LRP1 LDL receptor related protein 1, Equus caballus

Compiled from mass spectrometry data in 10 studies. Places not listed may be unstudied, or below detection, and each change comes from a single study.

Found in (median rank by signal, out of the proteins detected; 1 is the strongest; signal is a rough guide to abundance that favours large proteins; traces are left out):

synovial fluid	rank 31 of 670 (1 study)
dental pulp	rank 150 of 880 (1 study)
superficial digital flexor tendon	rank 450 of 4600 (1 study)
deep digital flexor tendon	rank 460 of 3900 (1 study)
common digital extensor tendon	rank 500 of 3800 (1 study)
articular cartilage	rank 460 of 3000 (1 study)
myofibroblasts	rank 1000 of 3200 (1 study)
right atrium	rank 1200 of 3900 (2 studies, 1000 to 1200)
right ventricle	rank 1300 of 4600 (1 study)
left atrium	rank 1400 of 3100 (3 studies, 930 to 1400)
left ventricle	rank 1500 of 3600 (2 studies, 1500 to 1600)
endometrium	rank 1300 of 2000 (1 study)

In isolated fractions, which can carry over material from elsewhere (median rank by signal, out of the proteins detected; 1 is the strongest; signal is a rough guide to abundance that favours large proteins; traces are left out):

myofibroblasts, culture medium	rank 66 of 610 (1 study)
co-culture, culture medium	rank 76 of 600 (1 study)
blood plasma, depleted of abundant proteins	rank 140 of 930 (1 study)